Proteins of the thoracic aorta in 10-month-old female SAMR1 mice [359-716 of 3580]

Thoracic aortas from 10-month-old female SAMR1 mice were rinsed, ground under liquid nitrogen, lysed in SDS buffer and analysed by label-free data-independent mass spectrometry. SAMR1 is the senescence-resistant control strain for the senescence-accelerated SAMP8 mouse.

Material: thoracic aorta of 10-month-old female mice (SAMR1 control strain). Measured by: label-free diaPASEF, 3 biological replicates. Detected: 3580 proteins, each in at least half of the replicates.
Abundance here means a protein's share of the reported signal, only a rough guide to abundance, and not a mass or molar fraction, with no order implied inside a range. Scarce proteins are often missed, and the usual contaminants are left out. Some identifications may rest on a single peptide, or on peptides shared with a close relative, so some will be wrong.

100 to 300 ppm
{"gene": "Acaa1a", "protein name": "3-ketoacyl-CoA thiolase A, peroxisomal"}
{"gene": "Acaca", "protein name": "Acetyl-CoA carboxylase 1"}
{"gene": "Ace", "protein name": "Angiotensin-converting enzyme"}
{"gene": "Acly", "protein name": "ATP-citrate synthase"}
{"gene": "Acot1", "protein name": "Acyl-coenzyme A thioesterase 1"}
{"gene": "Acot13", "protein name": "Acyl-coenzyme A thioesterase 13"}
{"gene": "Acp1", "protein name": "Low molecular weight phosphotyrosine protein phosphatase"}
{"gene": "Acsl6", "protein name": "Long-chain-fatty-acid--CoA ligase 6"}
{"gene": "Actr1a", "protein name": "Alpha-centractin"}
{"gene": "Actr2", "protein name": "Actin-related protein 2"}
{"gene": "Agpat2", "protein name": "1-acyl-sn-glycerol-3-phosphate acyltransferase beta"}
{"gene": "Ahcy", "protein name": "Adenosylhomocysteinase"}
{"gene": "Ahsg", "protein name": "Alpha-2-HS-glycoprotein"}
{"gene": "Aifm1", "protein name": "Apoptosis-inducing factor 1, mitochondrial"}
{"gene": "Ak1", "protein name": "Adenylate kinase isoenzyme 1"}
{"gene": "Akr1b1", "protein name": "Aldo-keto reductase family 1 member B1"}
{"gene": "Aldh1a7", "protein name": "Aldehyde dehydrogenase, cytosolic 1"}
{"gene": "Aldh4a1", "protein name": "Delta-1-pyrroline-5-carboxylate dehydrogenase, mitochondrial"}
{"gene": "Aldh9a1", "protein name": "4-trimethylaminobutyraldehyde dehydrogenase"}
{"gene": "Ank1", "protein name": "Ankyrin-1"}
{"gene": "Anpep", "protein name": "Aminopeptidase N"}
{"gene": "Anxa11", "protein name": "Annexin A11"}
{"gene": "Anxa4", "protein name": "Annexin A4"}
{"gene": "Anxa7", "protein name": "Annexin A7"}
{"gene": "Apmap", "protein name": "Adipocyte plasma membrane-associated protein"}
{"gene": "Arf3/Arf1", "protein name": "ADP-ribosylation factor 3"}
{"gene": "Arpc2", "protein name": "Actin-related protein 2/3 complex subunit 2"}
{"gene": "Arpc3", "protein name": "Actin-related protein 2/3 complex subunit 3"}
{"gene": "Atp1a1", "protein name": "Sodium/potassium-transporting ATPase subunit alpha-1"}
{"gene": "Atp1a3", "protein name": "Sodium/potassium-transporting ATPase subunit alpha-3"}
{"gene": "Atp5f1c", "protein name": "ATP synthase F(1) complex subunit gamma, mitochondrial"}
{"gene": "Atp5f1e", "protein name": "ATP synthase F(1) complex subunit epsilon, mitochondrial"}
{"gene": "Atp5me", "protein name": "ATP synthase F(0) complex subunit e, mitochondrial"}
{"gene": "Atp5mf", "protein name": "ATP synthase F(0) complex subunit f, mitochondrial"}
{"gene": "Atp5mg", "protein name": "ATP synthase F(0) complex subunit g, mitochondrial"}
{"gene": "Atp5mk", "protein name": "ATP synthase F(0) complex subunit k, mitochondrial"}
{"gene": "Atp5pb", "protein name": "ATP synthase peripheral stalk subunit b, mitochondrial"}
{"gene": "Atp5pf", "protein name": "ATP synthase peripheral stalk subunit F6, mitochondrial"}
{"gene": "B2m", "protein name": "Beta-2-microglobulin"}
{"gene": "Banf1", "protein name": "Barrier-to-autointegration factor"}
{"gene": "Bcap31", "protein name": "B-cell receptor-associated protein 31"}
{"gene": "Bpgm", "protein name": "Bisphosphoglycerate mutase"}
{"gene": "Bsg", "protein name": "Basigin"}
{"gene": "Calu", "protein name": "Calumenin"}
{"gene": "Canx", "protein name": "Calnexin"}
{"gene": "Cap1", "protein name": "Adenylyl cyclase-associated protein 1"}
{"gene": "Capn2", "protein name": "Calpain-2 catalytic subunit"}
{"gene": "Capza2", "protein name": "F-actin-capping protein subunit alpha-2"}
{"gene": "Cat", "protein name": "Catalase"}
{"gene": "Cav2", "protein name": "Caveolin-2"}
{"gene": "Cavin2", "protein name": "Caveolae-associated protein 2"}
{"gene": "Cbr1", "protein name": "Carbonyl reductase [NADPH] 1"}
{"gene": "Cct4", "protein name": "T-complex protein 1 subunit delta"}
{"gene": "Cct6a", "protein name": "T-complex protein 1 subunit zeta"}
{"gene": "Cd200", "protein name": "OX-2 membrane glycoprotein"}
{"gene": "Cd34", "protein name": "Hematopoietic progenitor cell antigen CD34"}
{"gene": "Cd36", "protein name": "Platelet glycoprotein 4"}
{"gene": "Cd9", "protein name": "CD9 antigen"}
{"gene": "Chchd3", "protein name": "MICOS complex subunit Mic19"}
{"gene": "Cisd1", "protein name": "CDGSH iron-sulfur domain-containing protein 1"}
{"gene": "Clic1", "protein name": "Chloride intracellular channel protein 1"}
{"gene": "Clic4", "protein name": "Chloride intracellular channel protein 4"}
{"gene": "Cltc", "protein name": "Clathrin heavy chain 1"}
{"gene": "Clybl", "protein name": "Citramalyl-CoA lyase, mitochondrial"}
{"gene": "Cnn2", "protein name": "Calponin-2"}
{"gene": "Col12a1", "protein name": "Collagen alpha-1(XII) chain"}
{"gene": "Col15a1", "protein name": "Collagen alpha-1(XV) chain"}
{"gene": "Col4a2", "protein name": "Collagen alpha-2(IV) chain"}
{"gene": "Col6a6", "protein name": "Collagen alpha-6(VI) chain"}
{"gene": "Coq8a", "protein name": "Atypical kinase COQ8A, mitochondrial"}
{"gene": "Coq9", "protein name": "Ubiquinone biosynthesis protein COQ9, mitochondrial"}
{"gene": "Coro1b", "protein name": "Coronin-1B"}
{"gene": "Coro1c", "protein name": "Coronin-1C"}
{"gene": "Cp", "protein name": "Ceruloplasmin"}
{"gene": "Cpt2", "protein name": "Carnitine O-palmitoyltransferase 2, mitochondrial"}
{"gene": "Crat", "protein name": "Carnitine O-acetyltransferase"}
{"gene": "Crip2", "protein name": "Cysteine-rich protein 2"}
{"gene": "Crmp1", "protein name": "Dihydropyrimidinase-related protein 1"}
{"gene": "Crygd/Cryga/Cryge/…", "protein name": "Gamma-crystallin D"}
{"gene": "Cspg4", "protein name": "Chondroitin sulfate proteoglycan 4"}
{"gene": "Cyb5a", "protein name": "Cytochrome b5"}
{"gene": "Cycs", "protein name": "Cytochrome c, somatic"}
{"gene": "Dag1", "protein name": "Dystroglycan 1"}
{"gene": "Dbt", "protein name": "Lipoamide acyltransferase component of branched-chain alpha-keto acid dehydrogenase complex, mitochondrial"}
{"gene": "Ddt", "protein name": "D-dopachrome decarboxylase"}
{"gene": "Ddx17", "protein name": "Probable ATP-dependent RNA helicase DDX17"}
{"gene": "Des", "protein name": "Desmin"}
{"gene": "Dhrs7", "protein name": "Dehydrogenase/reductase SDR family member 7"}
{"gene": "Dmd", "protein name": "Dystrophin"}
{"gene": "Dync1h1", "protein name": "Cytoplasmic dynein 1 heavy chain 1"}
{"gene": "Dynll1/Dynll2", "protein name": "Dynein light chain 1, cytoplasmic"}
{"gene": "Ech1", "protein name": "Delta(3,5)-Delta(2,4)-dienoyl-CoA isomerase, mitochondrial"}
{"gene": "Echdc1", "protein name": "Ethylmalonyl-CoA decarboxylase"}
{"gene": "Eef1a2", "protein name": "Elongation factor 1-alpha 2"}
{"gene": "Eef1d", "protein name": "Elongation factor 1-delta"}
{"gene": "Eef1g", "protein name": "Elongation factor 1-gamma"}
{"gene": "Efemp2", "protein name": "EGF-containing fibulin-like extracellular matrix protein 2"}
{"gene": "Eif4a1", "protein name": "Eukaryotic initiation factor 4A-I"}
{"gene": "Eln", "protein name": "Elastin"}
{"gene": "Eml2", "protein name": "Echinoderm microtubule-associated protein-like 2"}
{"gene": "Entpd1", "protein name": "Ectonucleoside triphosphate diphosphohydrolase 1"}
{"gene": "Ephx1", "protein name": "Epoxide hydrolase 1"}
{"gene": "Esd", "protein name": "S-formylglutathione hydrolase"}
{"gene": "Esyt1", "protein name": "Extended synaptotagmin-1"}
{"gene": "Exoc7", "protein name": "Exocyst complex component 7"}
{"gene": "Fabp3", "protein name": "Fatty acid-binding protein, heart"}
{"gene": "Fau", "protein name": "Ubiquitin-like FUBI-ribosomal protein eS30 fusion protein"}
{"gene": "Fblim1", "protein name": "Filamin-binding LIM protein 1"}
{"gene": "Fermt2", "protein name": "Fermitin family homolog 2"}
{"gene": "Fhl2", "protein name": "Four and a half LIM domains protein 2"}
{"gene": "Fmo2", "protein name": "Dimethylaniline monooxygenase [N-oxide-forming] 2"}
{"gene": "Fth1", "protein name": "Ferritin heavy chain"}
{"gene": "Gatd3", "protein name": "Glutamine amidotransferase-like class 1 domain-containing protein 3, mitochondrial"}
{"gene": "Gc", "protein name": "Vitamin D-binding protein"}
{"gene": "Gda", "protein name": "Guanine deaminase"}
{"gene": "Gdi1", "protein name": "Rab GDP dissociation inhibitor alpha"}
{"gene": "Gdi2", "protein name": "Rab GDP dissociation inhibitor beta"}
{"gene": "Glrx", "protein name": "Glutaredoxin-1"}
{"gene": "Glul", "protein name": "Glutamine synthetase"}
{"gene": "Gnai2", "protein name": "Guanine nucleotide-binding protein G(i) subunit alpha-2"}
{"gene": "Gnaq", "protein name": "Guanine nucleotide-binding protein G(q) subunit alpha"}
{"gene": "Gnas", "protein name": "Guanine nucleotide-binding protein G(s) subunit alpha isoforms XLas"}
{"gene": "Gng12", "protein name": "Guanine nucleotide-binding protein G(I)/G(S)/G(O) subunit gamma-12"}
{"gene": "Grhpr", "protein name": "Glyoxylate reductase/hydroxypyruvate reductase"}
{"gene": "Grpel1", "protein name": "GrpE protein homolog 1, mitochondrial"}
{"gene": "H1-5", "protein name": "Histone H1.5"}
{"gene": "H2az1/H2az2", "protein name": "Histone H2A.Z"}
{"gene": "Has1", "protein name": "Hyaluronan synthase 1"}
{"gene": "Hibadh", "protein name": "3-hydroxyisobutyrate dehydrogenase, mitochondrial"}
{"gene": "Hibch", "protein name": "3-hydroxyisobutyryl-CoA hydrolase, mitochondrial"}
{"gene": "Hint1", "protein name": "Adenosine 5'-monophosphoramidase HINT1"}
{"gene": "Hmgb1", "protein name": "High mobility group protein B1"}
{"gene": "Hnrnpa1", "protein name": "Heterogeneous nuclear ribonucleoprotein A1"}
{"gene": "Hnrnpa3", "protein name": "Heterogeneous nuclear ribonucleoprotein A3"}
{"gene": "Hnrnpc", "protein name": "Heterogeneous nuclear ribonucleoproteins C1/C2"}
{"gene": "Hnrnph1", "protein name": "Heterogeneous nuclear ribonucleoprotein H"}
{"gene": "Hnrnpk", "protein name": "Heterogeneous nuclear ribonucleoprotein K"}
{"gene": "Hnrnpm", "protein name": "Heterogeneous nuclear ribonucleoprotein M"}
{"gene": "Hnrnpu", "protein name": "Heterogeneous nuclear ribonucleoprotein U"}
{"gene": "Hp1bp3", "protein name": "Heterochromatin protein 1-binding protein 3"}
{"gene": "Hras", "protein name": "GTPase HRas"}
{"gene": "Hsd17b12", "protein name": "Very-long-chain 3-oxoacyl-CoA reductase"}
{"gene": "Hsdl2", "protein name": "Hydroxysteroid dehydrogenase-like protein 2"}
{"gene": "Hspa1b/Hspa1a", "protein name": "Heat shock 70 kDa protein 1B"}
{"gene": "Hspa2", "protein name": "Heat shock-related 70 kDa protein 2"}
{"gene": "Ift172", "protein name": "Intraflagellar transport protein 172 homolog"}
{"gene": "Ighg1", "protein name": "Ig gamma-1 chain C region secreted form"}
{"gene": "Igkv6-17", "protein name": "Immunoglobulin kappa chain variable 6-17"}
{"gene": "Impa1", "protein name": "Inositol monophosphatase 1"}
{"gene": "Ints1", "protein name": "Integrator complex subunit 1"}
{"gene": "Itga7", "protein name": "Integrin alpha-7"}
{"gene": "Itgav", "protein name": "Integrin alpha-V"}
{"gene": "Itih4", "protein name": "Inter alpha-trypsin inhibitor, heavy chain 4"}
{"gene": "Itpr2", "protein name": "Inositol 1,4,5-trisphosphate-gated calcium channel ITPR2"}
{"gene": "Ivd", "protein name": "Isovaleryl-CoA dehydrogenase, mitochondrial"}
{"gene": "Kng1", "protein name": "Kininogen-1"}
{"gene": "Lama4", "protein name": "Laminin subunit alpha-4"}
{"gene": "Lama5", "protein name": "Laminin subunit alpha-5"}
{"gene": "Ldb3", "protein name": "LIM domain-binding protein 3"}
{"gene": "Letmd1", "protein name": "LETM1 domain-containing protein 1"}
{"gene": "Lman2", "protein name": "Vesicular integral-membrane protein VIP36"}
{"gene": "Lmnb2", "protein name": "Lamin-B2"}
{"gene": "Lmod1", "protein name": "Leiomodin-1"}
{"gene": "Loxl1", "protein name": "Lysyl oxidase homolog 1"}
{"gene": "Lrrc59", "protein name": "Leucine-rich repeat-containing protein 59"}
{"gene": "Lta4h", "protein name": "Leukotriene A-4 hydrolase"}
{"gene": "Macroh2a1", "protein name": "Core histone macro-H2A.1"}
{"gene": "Maob", "protein name": "Amine oxidase [flavin-containing] B"}
{"gene": "Map1b", "protein name": "Microtubule-associated protein 1B"}
{"gene": "Mcam", "protein name": "Cell surface glycoprotein MUC18"}
{"gene": "Mccc2", "protein name": "Methylcrotonoyl-CoA carboxylase beta chain, mitochondrial"}
{"gene": "Me1", "protein name": "NADP-dependent malic enzyme"}
{"gene": "Mecp2", "protein name": "Methyl-CpG-binding protein 2"}
{"gene": "Mecr", "protein name": "Enoyl-[acyl-carrier-protein] reductase, mitochondrial"}
{"gene": "Mfap5", "protein name": "Microfibrillar-associated protein 5"}
{"gene": "Mgll", "protein name": "Monoglyceride lipase"}
{"gene": "Mif", "protein name": "Macrophage migration inhibitory factor"}
{"gene": "Mmut", "protein name": "Methylmalonyl-CoA mutase, mitochondrial"}
{"gene": "Mpc2", "protein name": "Mitochondrial pyruvate carrier 2"}
{"gene": "Mpz", "protein name": "Myelin protein P0"}
{"gene": "Mtatp8", "protein name": "ATP synthase F(0) complex subunit 8"}
{"gene": "Mtch2", "protein name": "Mitochondrial carrier homolog 2"}
{"gene": "Mustn1", "protein name": "Musculoskeletal embryonic nuclear protein 1"}
{"gene": "Myo1d", "protein name": "Unconventional myosin-Id"}
{"gene": "Ncam1", "protein name": "Neural cell adhesion molecule 1"}
{"gene": "Ncl", "protein name": "Nucleolin"}
{"gene": "Ndrg2", "protein name": "Protein NDRG2"}
{"gene": "Ndufa12", "protein name": "NADH dehydrogenase [ubiquinone] 1 alpha subcomplex subunit 12"}
{"gene": "Ndufa2", "protein name": "NADH dehydrogenase [ubiquinone] 1 alpha subcomplex subunit 2"}
{"gene": "Ndufa6", "protein name": "NADH dehydrogenase [ubiquinone] 1 alpha subcomplex subunit 6"}
{"gene": "Ndufa7", "protein name": "NADH dehydrogenase [ubiquinone] 1 alpha subcomplex subunit 7"}
{"gene": "Ndufa8", "protein name": "NADH dehydrogenase [ubiquinone] 1 alpha subcomplex subunit 8"}
{"gene": "Ndufab1", "protein name": "Acyl carrier protein, mitochondrial"}
{"gene": "Ndufb11", "protein name": "NADH dehydrogenase [ubiquinone] 1 beta subcomplex subunit 11, mitochondrial"}
{"gene": "Ndufb3", "protein name": "NADH dehydrogenase [ubiquinone] 1 beta subcomplex subunit 3"}
{"gene": "Ndufs2", "protein name": "NADH dehydrogenase [ubiquinone] iron-sulfur protein 2, mitochondrial"}
{"gene": "Ndufs4", "protein name": "NADH dehydrogenase [ubiquinone] iron-sulfur protein 4, mitochondrial"}
{"gene": "Ndufs5", "protein name": "NADH dehydrogenase [ubiquinone] iron-sulfur protein 5"}
{"gene": "Ndufs6", "protein name": "NADH dehydrogenase [ubiquinone] iron-sulfur protein 6, mitochondrial"}
{"gene": "Ndufs7", "protein name": "NADH dehydrogenase [ubiquinone] iron-sulfur protein 7, mitochondrial"}
{"gene": "Ndufv1", "protein name": "NADH dehydrogenase [ubiquinone] flavoprotein 1, mitochondrial"}
{"gene": "Nedd4", "protein name": "E3 ubiquitin-protein ligase NEDD4"}
{"gene": "Niban1", "protein name": "Protein Niban 1"}
{"gene": "Nme1", "protein name": "Nucleoside diphosphate kinase A"}
{"gene": "Nnt", "protein name": "NAD(P) transhydrogenase, mitochondrial"}
{"gene": "Nt5e", "protein name": "5'-nucleotidase"}
{"gene": "Oat", "protein name": "Ornithine aminotransferase, mitochondrial"}
{"gene": "Oxct1", "protein name": "Succinyl-CoA:3-ketoacid coenzyme A transferase 1, mitochondrial"}
{"gene": "Pakap", "protein name": "PALM2-AKAP2 fusion protein"}
{"gene": "Parvb", "protein name": "Beta-parvin"}
{"gene": "Pcbp1", "protein name": "Poly(rC)-binding protein 1"}
{"gene": "Pdhx", "protein name": "Pyruvate dehydrogenase protein X component, mitochondrial"}
{"gene": "Pdia4", "protein name": "Protein disulfide-isomerase A4"}
{"gene": "Pdia6", "protein name": "Protein disulfide-isomerase A6"}
{"gene": "Pdlim3", "protein name": "PDZ and LIM domain protein 3"}
{"gene": "Pdlim5", "protein name": "PDZ and LIM domain protein 5"}
{"gene": "Pf4", "protein name": "Platelet factor 4"}
{"gene": "Pfkl", "protein name": "ATP-dependent 6-phosphofructokinase, liver type"}
{"gene": "Pgam2", "protein name": "Phosphoglycerate mutase 2"}
{"gene": "Pgd", "protein name": "6-phosphogluconate dehydrogenase, decarboxylating"}
{"gene": "Pgrmc1", "protein name": "Membrane-associated progesterone receptor component 1"}
{"gene": "Plg", "protein name": "Plasminogen"}
{"gene": "Plin4", "protein name": "Perilipin-4"}
{"gene": "Plp2", "protein name": "Proteolipid protein 2"}
{"gene": "Pon1", "protein name": "Serum paraoxonase/arylesterase 1"}
{"gene": "Postn", "protein name": "Periostin"}
{"gene": "Ppp1ca", "protein name": "Serine/threonine-protein phosphatase PP1-alpha catalytic subunit"}
{"gene": "Ppp1cb", "protein name": "Serine/threonine-protein phosphatase PP1-beta catalytic subunit"}
{"gene": "Ppp1r12a", "protein name": "Protein phosphatase 1 regulatory subunit 12A"}
{"gene": "Ppp1r14a", "protein name": "Protein phosphatase 1 regulatory subunit 14A"}
{"gene": "Ppp2cb", "protein name": "Serine/threonine-protein phosphatase 2A catalytic subunit beta isoform"}
{"gene": "Ppp2r1a", "protein name": "Serine/threonine-protein phosphatase 2A 65 kDa regulatory subunit A alpha isoform"}
{"gene": "Prkcsh", "protein name": "Glucosidase 2 subunit beta"}
{"gene": "Prxl2a", "protein name": "Peroxiredoxin-like 2A"}
{"gene": "Psma4", "protein name": "Proteasome subunit alpha type-4"}
{"gene": "Psma5", "protein name": "Proteasome subunit alpha type-5"}
{"gene": "Psma7", "protein name": "Proteasome subunit alpha type-7"}
{"gene": "Psmb6", "protein name": "Proteasome subunit beta type-6"}
{"gene": "Psme1", "protein name": "Proteasome activator complex subunit 1"}
{"gene": "Ptpa", "protein name": "Serine/threonine-protein phosphatase 2A activator"}
{"gene": "Pvalb", "protein name": "Parvalbumin alpha"}
{"gene": "Q3UPC7", "protein name": "Uncharacterized protein KIAA0825 homolog"}
{"gene": "Rab5c", "protein name": "Ras-related protein Rab-5C"}
{"gene": "Rab6b", "protein name": "Ras-related protein Rab-6B"}
{"gene": "Rab7a", "protein name": "Ras-related protein Rab-7a"}
{"gene": "Rac2", "protein name": "Ras-related C3 botulinum toxin substrate 2"}
{"gene": "Rack1", "protein name": "Small ribosomal subunit protein RACK1"}
{"gene": "Ran", "protein name": "GTP-binding nuclear protein Ran"}
{"gene": "Ranbp1", "protein name": "Ran-specific GTPase-activating protein"}
{"gene": "Rcn3", "protein name": "Reticulocalbin-3"}
{"gene": "Rnh1", "protein name": "Ribonuclease inhibitor"}
{"gene": "Rpl11", "protein name": "Large ribosomal subunit protein uL5"}
{"gene": "Rpl13", "protein name": "Large ribosomal subunit protein eL13"}
{"gene": "Rpl18", "protein name": "Large ribosomal subunit protein eL18"}
{"gene": "Rpl19", "protein name": "Large ribosomal subunit protein eL19"}
{"gene": "Rpl22", "protein name": "Large ribosomal subunit protein eL22"}
{"gene": "Rpl26", "protein name": "Large ribosomal subunit protein uL24"}
{"gene": "Rpl27a", "protein name": "Large ribosomal subunit protein uL15"}
{"gene": "Rpl31", "protein name": "Large ribosomal subunit protein eL31"}
{"gene": "Rpl6", "protein name": "Large ribosomal subunit protein eL6"}
{"gene": "Rpl7", "protein name": "Large ribosomal subunit protein uL30"}
{"gene": "Rpl7a", "protein name": "Large ribosomal subunit protein eL8"}
{"gene": "Rpl8", "protein name": "Large ribosomal subunit protein uL2"}
{"gene": "Rpn1", "protein name": "Dolichyl-diphosphooligosaccharide--protein glycosyltransferase subunit 1"}
{"gene": "Rps12", "protein name": "Small ribosomal subunit protein eS12"}
{"gene": "Rps14", "protein name": "Small ribosomal subunit protein uS11"}
{"gene": "Rps18", "protein name": "Small ribosomal subunit protein uS13"}
{"gene": "Rps19", "protein name": "Small ribosomal subunit protein eS19"}
{"gene": "Rps25", "protein name": "Small ribosomal subunit protein eS25"}
{"gene": "Rps28", "protein name": "Small ribosomal subunit protein eS28"}
{"gene": "Rps3", "protein name": "Small ribosomal subunit protein uS3"}
{"gene": "Rps6", "protein name": "Small ribosomal subunit protein eS6"}
{"gene": "Rps8", "protein name": "Small ribosomal subunit protein eS8"}
{"gene": "Rps9", "protein name": "Small ribosomal subunit protein uS4"}
{"gene": "Rpsa", "protein name": "Small ribosomal subunit protein uS2"}
{"gene": "Rrbp1", "protein name": "Ribosome-binding protein 1"}
{"gene": "S100a13", "protein name": "Protein S100-A13"}
{"gene": "Sar1b", "protein name": "Small COPII coat GTPase SAR1B"}
{"gene": "Selenbp1", "protein name": "Methanethiol oxidase"}
{"gene": "Septin2", "protein name": "Septin-2"}
{"gene": "Septin7", "protein name": "Septin-7"}
{"gene": "Septin9", "protein name": "Septin-9"}
{"gene": "Serpina1e", "protein name": "Alpha-1-antitrypsin 1-5"}
{"gene": "Serpina6", "protein name": "Corticosteroid-binding globulin"}
{"gene": "Sfxn1", "protein name": "Sideroflexin-1"}
{"gene": "Sfxn3", "protein name": "Sideroflexin-3"}
{"gene": "Sh3bgrl", "protein name": "Adapter Sh3bgrl"}
{"gene": "Slc4a4", "protein name": "Electrogenic sodium bicarbonate cotransporter 1"}
{"gene": "Smoc1", "protein name": "SPARC-related modular calcium-binding protein 1"}
{"gene": "Sorbs1", "protein name": "Sorbin and SH3 domain-containing protein 1"}
{"gene": "Sorbs2", "protein name": "Sorbin and SH3 domain-containing protein 2"}
{"gene": "Sparcl1", "protein name": "SPARC-like protein 1"}
{"gene": "Sptbn1", "protein name": "Spectrin beta chain, non-erythrocytic 1"}
{"gene": "Sri", "protein name": "Sorcin"}
{"gene": "Srsf1", "protein name": "Serine/arginine-rich splicing factor 1"}
{"gene": "Stip1", "protein name": "Stress-induced-phosphoprotein 1"}
{"gene": "Stom", "protein name": "Stomatin"}
{"gene": "Stoml3", "protein name": "Stomatin-like protein 3"}
{"gene": "Suclg2", "protein name": "Succinate--CoA ligase [GDP-forming] subunit beta, mitochondrial"}
{"gene": "Syne3", "protein name": "Nesprin-3"}
{"gene": "Taldo1", "protein name": "Transaldolase"}
{"gene": "Tmed10", "protein name": "Transmembrane emp24 domain-containing protein 10"}
{"gene": "Tmem109", "protein name": "Voltage-gated monoatomic cation channel TMEM109"}
{"gene": "Tmem43", "protein name": "Transmembrane protein 43"}
{"gene": "Tmpo", "protein name": "Lamina-associated polypeptide 2, isoforms beta/delta/epsilon/gamma"}
{"gene": "Trap1", "protein name": "Heat shock protein 75 kDa, mitochondrial"}
{"gene": "Tst", "protein name": "Thiosulfate sulfurtransferase"}
{"gene": "Ube2n", "protein name": "Ubiquitin-conjugating enzyme E2 N"}
{"gene": "Uchl1", "protein name": "Ubiquitin carboxyl-terminal hydrolase isozyme L1"}
{"gene": "Uqcr10", "protein name": "Cytochrome b-c1 complex subunit 9"}
{"gene": "Uqcrq", "protein name": "Cytochrome b-c1 complex subunit 8"}
{"gene": "Usp5", "protein name": "Ubiquitin carboxyl-terminal hydrolase 5"}
{"gene": "Vat1", "protein name": "Synaptic vesicle membrane protein VAT-1 homolog"}
{"gene": "Vcan", "protein name": "Versican core protein"}
{"gene": "Vcp", "protein name": "Transitional endoplasmic reticulum ATPase"}
{"gene": "Vdac1", "protein name": "Non-selective voltage-gated ion channel VDAC1"}
{"gene": "Vdac3", "protein name": "Non-selective voltage-gated ion channel VDAC3"}
{"gene": "Vwa5a", "protein name": "von Willebrand factor A domain-containing protein 5A"}
{"gene": "Vwf", "protein name": "von Willebrand factor"}
{"gene": "Ywhah", "protein name": "14-3-3 protein eta"}

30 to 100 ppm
{"gene": "Abhd14b", "protein": "Putative protein-lysine deacylase ABHD14B"}
{"gene": "Agrn", "protein": "Agrin"}
{"gene": "Alad", "protein": "Delta-aminolevulinic acid dehydratase"}
{"gene": "Ap2b1", "protein": "AP-2 complex subunit beta"}
{"gene": "Atp1a2", "protein": "Sodium/potassium-transporting ATPase subunit alpha-2"}
{"gene": "Cfh", "protein": "Complement factor H"}
{"gene": "Clta", "protein": "Clathrin light chain A"}
{"gene": "Cndp2", "protein": "Cytosolic non-specific dipeptidase"}
{"gene": "Cpne3", "protein": "Copine-3"}
{"gene": "Ddost", "protein": "Dolichyl-diphosphooligosaccharide--protein glycosyltransferase 48 kDa subunit"}
{"gene": "Efhd1", "protein": "EF-hand domain-containing protein D1"}
{"gene": "Ehd1", "protein": "EH domain-containing protein 1"}
{"gene": "Ehd3", "protein": "EH domain-containing protein 3"}
{"gene": "Emd", "protein": "Emerin"}
{"gene": "Hnrnpl", "protein": "Heterogeneous nuclear ribonucleoprotein L"}
{"gene": "Igfbp7", "protein": "Insulin-like growth factor-binding protein 7"}
{"gene": "Lamp1", "protein": "Lysosome-associated membrane glycoprotein 1"}
{"gene": "Letm1", "protein": "Mitochondrial proton/calcium exchanger protein"}
{"gene": "Mpst", "protein": "3-mercaptopyruvate sulfurtransferase"}
{"gene": "Msrb3", "protein": "Methionine-R-sulfoxide reductase B3, mitochondrial"}
{"gene": "Myl11", "protein": "Myosin regulatory light chain 11"}
{"gene": "Nptn", "protein": "Neuroplastin"}
{"gene": "Pla2g7", "protein": "Platelet-activating factor acetylhydrolase"}
{"gene": "Prkg1", "protein": "cGMP-dependent protein kinase 1"}
{"gene": "Ptbp1", "protein": "Polypyrimidine tract-binding protein 1"}
{"gene": "Rab18", "protein": "Ras-related protein Rab-18"}
{"gene": "Rpl23a", "protein": "Large ribosomal subunit protein uL23"}
{"gene": "Serpina3n", "protein": "Serine protease inhibitor A3N"}
{"gene": "Smarcc2", "protein": "SWI/SNF complex subunit SMARCC2"}
{"gene": "Spr", "protein": "Sepiapterin reductase"}
{"gene": "Sptb", "protein": "Spectrin beta chain, erythrocytic"}
{"gene": "Srm", "protein": "Spermidine synthase"}
{"gene": "Synpo2", "protein": "Synaptopodin-2"}
{"gene": "Tcp1", "protein": "T-complex protein 1 subunit alpha"}
{"gene": "Tecr", "protein": "Very-long-chain enoyl-CoA reductase"}
{"gene": "Tes", "protein": "Testin"}
{"gene": "Tpd52l2", "protein": "Tumor protein D54"}
{"gene": "Ube2l3", "protein": "Ubiquitin-conjugating enzyme E2 L3"}